**Uncharacterized protein (VIT_03s0038g04350), Vitis vinifera [D7U4M5]**

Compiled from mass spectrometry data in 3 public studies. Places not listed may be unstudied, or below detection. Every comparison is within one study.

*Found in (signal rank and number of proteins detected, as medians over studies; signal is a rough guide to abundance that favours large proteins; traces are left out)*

* berry skin | no. 310 of 1000 (1 study)
* leaf petiole (Vitis vinifera with Grapevine red blotch virus) | no. 630 of 4000 (1 study)
* berry skin (Vitis vinifera with Vitis berlandieri with Vitis riparia) | no. 360 of 1000 (1 study)
* leaf petiole | no. 720 of 3900 (1 study)
* berry skin (Vitis vinifera with Vitis labrusca) | no. 370 of 820 (1 study)
* berry mesocarp | no. 650 of 1400 (1 study)
* leaf | no. 1400 of 2900 (1 study)
* leaf (Vitis vinifera with Grapevine red blotch virus) | no. 1500 of 3000 (1 study)
* young leaf | no. 1600 of 2400 (1 study)

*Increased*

* veraison vs pre-veraison, in berry mesocarp of Niagara Rosada grapevine: 1.6× (n=3)

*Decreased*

* post-veraison vs veraison, in berry mesocarp of Niagara Rosada grapevine: 1.6× (n=3)